Title: Methanococcus maripaludis Chaperonin GroEL (Thermosome, HSP60 family) (hsp60)

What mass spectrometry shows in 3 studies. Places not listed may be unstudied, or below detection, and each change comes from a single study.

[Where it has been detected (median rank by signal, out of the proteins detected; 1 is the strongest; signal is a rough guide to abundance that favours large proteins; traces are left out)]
cultured cells	rank 7 of 730 (3 studies, 6 to 16)
cultured cells (Methanococcus maripaludis with Desulfovibrio vulgaris)	rank 57 of 3000 (1 study)

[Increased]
HR2 coculture sample 300 vs ancestral coculture, in syntrophic coculture of Methanococcus maripaludis and Desulfovibrio vulgaris: 3.2-fold (n=5)
HR2 coculture sample 1000 vs ancestral coculture, in syntrophic coculture of Methanococcus maripaludis and Desulfovibrio vulgaris: 2.6-fold (n=5)